**Oryza sativa OsRPN12 26S proteasome regulatory particle non-ATPase subunit12**

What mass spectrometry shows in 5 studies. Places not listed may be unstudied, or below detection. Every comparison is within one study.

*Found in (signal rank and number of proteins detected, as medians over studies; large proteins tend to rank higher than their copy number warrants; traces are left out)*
seedling: no. 600 of 4200 (1 study)
shoot: no. 910 of 4300 (1 study)
shoot (Oryza sativa with Rhizoctonia solani): no. 930 of 4300 (1 study)
leaf: no. 2600 of 8200 (2 studies, 2200 to 3100)

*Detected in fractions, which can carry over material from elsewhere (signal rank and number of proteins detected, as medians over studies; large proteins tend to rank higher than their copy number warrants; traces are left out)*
leaf, plasma membrane: no. 480 of 2000 (1 study)
shoot, extracellular vesicles: no. 790 of 3900 (1 study)
leaf sheath, plasma membrane: no. 580 of 1900 (1 study)
shoot, extracellular vesicles (Oryza sativa with Rhizoctonia solani): no. 870 of 3300 (1 study)